**Elongator complex protein 4 (ELP4) in Saccharomyces cerevisiae**

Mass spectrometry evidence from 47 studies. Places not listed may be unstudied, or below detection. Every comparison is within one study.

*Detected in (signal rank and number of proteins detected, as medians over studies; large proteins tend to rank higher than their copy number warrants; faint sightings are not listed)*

- cultured cells [#2000 of 3800 (42 studies, middle half 1700 to 2200)]

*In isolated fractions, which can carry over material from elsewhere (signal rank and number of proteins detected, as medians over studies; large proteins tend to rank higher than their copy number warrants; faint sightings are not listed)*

- cultured cells, 78,000 g pellet [#630 of 2800 (1 study)]
- cultured cells, nucleus [#980 of 3400 (1 study)]
- cultured cells, chromatin [#1400 of 4600 (1 study)]

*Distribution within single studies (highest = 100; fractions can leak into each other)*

- fractions of cultured cells: crude membranes 100, whole 72, carbonate-washed membranes 28, ER membranes, Rtn1 immunoisolation 22
- fractions of cultured cells: 100 kDa filter retentate 100, 30 kDa filter retentate 48, 50 kDa filter retentate 44
- fractions of cultured cells: 78,000 g pellet 100, 24,000 g pellet 59, 12,000 g pellet 28, cytosol 27, down to 3,000 g pellet 12

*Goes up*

- nitrogen limitation (C/N 50) vs carbon limitation — Saccharomyces cerevisiae chemostat cultures at dilution rate 0.2 per hour — 2.3× (n=2)
- nitrogen limitation (C/N 115) vs carbon limitation — Saccharomyces cerevisiae chemostat cultures at dilution rate 0.2 per hour — 3× (n=2)

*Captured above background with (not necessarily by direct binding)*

- HA-PUB1 mutant N pull-down vs background control pull-down — anti-HA pull-downs from Saccharomyces cerevisiae cell lysates — 2.2× (n=5)

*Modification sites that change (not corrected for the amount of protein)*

- S222 phosphorylation (Q02884): nitrogen starvation vs exponential growth, wild type — Saccharomyces cerevisiae wild-type cells grown in synthetic dextrose complete medium — 1.6× higher (n=6)